== BPNT1 – 3'(2'),5'-bisphosphate nucleotidase 1 in Bos taurus [Q3ZCK3] ==

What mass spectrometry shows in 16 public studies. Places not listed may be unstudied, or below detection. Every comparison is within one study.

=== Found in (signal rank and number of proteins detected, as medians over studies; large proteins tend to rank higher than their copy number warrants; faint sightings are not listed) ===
* rumen epithelium	rank 420 of 3000 (1 study)
* anterior pituitary	rank 580 of 3800 (1 study)
* rumen wall	rank 260 of 560 (1 study)
* arcuate nucleus	rank 720 of 4300 (1 study)
* kidney	rank 890 of 5200 (1 study)
* submandibular gland	rank 770 of 3100 (1 study)
* vitreous humor	rank 540 of 1200 (1 study)
* testis	rank 1100 of 4400 (1 study)
* endometrial epithelial cells	rank 950 of 1700 (1 study)
* myoblasts	rank 1700 of 4800 (1 study)
* milk somatic cells	rank 1000 of 1500 (1 study)
* sperm	rank 1200 of 2100 (2 studies, 1100 to 1300)
* granulosa cells	rank 1900 of 4100 (1 study)

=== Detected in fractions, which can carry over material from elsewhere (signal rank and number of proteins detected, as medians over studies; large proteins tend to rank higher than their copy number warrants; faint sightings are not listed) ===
* vitreous humor, extracellular vesicles	rank 160 of 970 (1 study)
* uterine fluid, extracellular vesicles	rank 500 of 2100 (1 study)

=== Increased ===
* estrous cycle day 8-12 vs day 5-7 — corpus luteum of German Fleckvieh dairy cows — 1.9× (n=8)